**Rattus norvegicus St13 – Hsc70-interacting protein**

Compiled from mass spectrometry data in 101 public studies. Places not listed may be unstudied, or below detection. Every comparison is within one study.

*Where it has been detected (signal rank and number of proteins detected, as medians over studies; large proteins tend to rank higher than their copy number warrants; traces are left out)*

heart primordium — no. 83 of 7200 (1 study)
spermatocytes — no. 79 of 4300 (1 study)
spermatids — no. 96 of 4200 (1 study)
primitive heart tube — no. 150 of 7100 (1 study)
INS-1E cells — no. 220 of 6300 (2 studies, 130 to 310)
INS-1 832/13 cells — no. 180 of 3200 (1 study)
testis — no. 200 of 3000 (4 studies, 170 to 230)
lateral septum — no. 270 of 3800 (1 study)
INS-1 cells — no. 320 of 5000 (1 study)
PC12 cells — no. 280 of 3600 (3 studies, 210 to 330)
nucleus accumbens — no. 320 of 4600 (1 study)
neurointermediate lobe of pituitary — no. 420 of 7800 (1 study)
Sertoli cells — no. 350 of 4400 (1 study)
RCS cells — no. 330 of 3400 (1 study)
cortical neurons — no. 340 of 3300 (2 studies, 330 to 360)
kidney tubules — no. 460 of 5900 (1 study)
cerebellar white matter — no. 420 of 4900 (1 study)
frontal cortex — no. 480 of 5800 (2 studies, 320 to 630)
kidney — no. 400 of 4000 (6 studies, 220 to 560)
glomerulus — no. 510 of 6200 (1 study)
spinal cord — no. 460 of 4900 (3 studies, 240 to 560)
cardiomyocytes — no. 400 of 3500 (4 studies, 340 to 610)
cultured neuronal cells — no. 540 of 6300 (1 study)
medial amygdala — no. 490 of 4500 (1 study)
cerebellum molecular layer — no. 540 of 5100 (1 study)
spleen — no. 390 of 2600 (1 study)
liver microtissues — no. 230 of 880 (1 study)
C6 cells — no. 260 of 1100 (2 studies, 200 to 310)
astrocytes — no. 370 of 2200 (2 studies, 320 to 430)
hippocampus — no. 540 of 4400 (9 studies, middle half 500 to 640)
oligodendrocyte precursor cells — no. 480 of 3400 (1 study)
submandibular gland — no. 580 of 4700 (1 study)
visual cortex — no. 380 of 1900 (1 study)
lung — no. 630 of 5100 (3 studies, 490 to 690)
right atrium — no. 680 of 5700 (1 study)
left atrium — no. 680 of 5600 (1 study)
heart left ventricle — no. 570 of 3400 (3 studies, 550 to 1200)
left ventricle — no. 740 of 5400 (1 study)
ependymal cells — no. 350 of 1100 (1 study)
skeletal muscle — no. 540 of 2600 (2 studies, 440 to 650)
liver — no. 600 of 3000 (14 studies, middle half 490 to 850)
cardiac fibroblasts — no. 590 of 2800 (1 study)
muscle — no. 440 of 1400 (1 study)
heart — no. 650 of 3100 (12 studies, middle half 570 to 860)
spinal dorsal horn — no. 490 of 1700 (1 study)
medial prefrontal cortex — no. 800 of 4500 (1 study)
brain — no. 680 of 3200 (9 studies, middle half 530 to 820)
neocortex — no. 690 of 3300 (1 study)
bone marrow mesenchymal stromal cells — no. 1100 of 7300 (1 study)
heart ventricle — no. 590 of 2100 (1 study)
cardiomyocyte-neuron co-culture — no. 640 of 2500 (1 study)
right ventricle — no. 720 of 3200 (2 studies, 630 to 810)
thymus — no. 880 of 3800 (1 study)
atrial cardiomyocytes — no. 950 of 4400 (1 study)
bronchoalveolar lavage fluid — no. 320 of 470 (1 study)
retina — no. 380 of 690 (1 study)
primary hepatocytes — no. 680 of 2200 (1 study)
colon — no. 660 of 1800 (1 study)
NR8383 cells — no. 980 of 3700 (2 studies, 560 to 1400)
prostate — no. 1000 of 3900 (1 study)
NR8383 macrophages — no. 600 of 1300 (1 study)
skin — no. 480 of 780 (1 study)
urine — no. 800 of 1900 (1 study)
ovary — no. 950 of 2400 (1 study)
cerebral cortex — no. 1600 of 3900 (1 study)

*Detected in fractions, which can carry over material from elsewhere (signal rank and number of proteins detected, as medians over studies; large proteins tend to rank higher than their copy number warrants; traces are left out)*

INS-1E cells, cytoplasm — no. 100 of 6800 (1 study)
PC12 cells, culture medium — no. 220 of 1900 (1 study)
prefrontal cortex, synaptosol — no. 210 of 850 (1 study)
juxtamedullary renal cortex, depleted of abundant proteins — no. 290 of 1500 (1 study)
cultured neuronal cells, culture medium — no. 420 of 2900 (1 study)
outer renal cortex, depleted of abundant proteins — no. 300 of 1500 (1 study)
frontal cortex, synaptosomes — no. 720 of 6700 (1 study)
hippocampus, synaptoneurosomes — no. 620 of 3800 (1 study)
cultured neurons, membranes — no. 520 of 2300 (1 study)
INS-1E cells, membranes — no. 1100 of 9300 (1 study)
INS-1E cells, nucleus — no. 2300 of 9300 (1 study)

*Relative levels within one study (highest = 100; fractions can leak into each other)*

testis 100, kidney 74, liver 66, skeletal muscle 45, down to heart 32
testis 100, kidney 68, lung 32, skeletal muscle 31
fractions of INS-1E cells: cytoplasm 100, whole 28, membranes 7, nucleus 3

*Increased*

3 days of differentiation vs undifferentiated myoblasts — membrane-enriched fraction of rat L6 myoblast cell line differentiated into myotubes — 1.3x (n=3)
7-day myotubes vs undifferentiated myoblasts — membrane-enriched fraction of rat L6 myoblast cell line differentiated into myotubes — 1.7x (n=3)

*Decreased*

angiotumoroid (tumor cells plus microvascular fragments) vs tumor cell spheroid — angiotumoroids of primary rat breast tumor cells co-cultured with adipose-derived microvascular fragments in low-attachment culture vs spheroids of primary rat breast tumor cells grown in low-attachment culture — 1.5x (n=4)

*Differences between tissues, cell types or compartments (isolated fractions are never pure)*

cytoplasm vs total lysate — Rattus norvegicus INS-1E cells — 2.5x higher (n=3)
membrane fraction vs total lysate — Rattus norvegicus INS-1E cells — 5x lower (n=3)
nucleus vs total lysate — Rattus norvegicus INS-1E cells — 11x lower (n=3)
kidney vs lung — Rattus norvegicus — 2.3x higher (n=8, technical repeats)
lung vs kidney — Rattus norvegicus — 2.2x lower (n=4)
leg muscle vs kidney — Rattus norvegicus — 2x lower (n=4)
testis vs liver, both fresh frozen — Rattus norvegicus — 2.2x higher (n=4)
testis vs kidney — Rattus norvegicus — 1.5x higher (n=4)